== YARS2 – Tyrosine--tRNA ligase, Bos taurus [A5D7G0] ==

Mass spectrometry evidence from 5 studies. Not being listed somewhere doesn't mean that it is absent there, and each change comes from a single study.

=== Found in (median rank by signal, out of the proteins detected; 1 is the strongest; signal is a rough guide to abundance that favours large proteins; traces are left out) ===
- MDBK cells (Bos taurus with Caprine alphaherpesvirus 1) — rank 1200 of 3100 (1 study)
- MDBK cells — rank 1200 of 3100 (1 study)
- kidney — rank 2100 of 5200 (1 study)
- granulosa cells — rank 2000 of 4100 (1 study)
- myoblasts — rank 2800 of 4800 (1 study)

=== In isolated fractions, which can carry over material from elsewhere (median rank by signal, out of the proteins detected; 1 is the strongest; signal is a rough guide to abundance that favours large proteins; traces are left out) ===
- heart, mitochondria — rank 1000 of 3500 (1 study)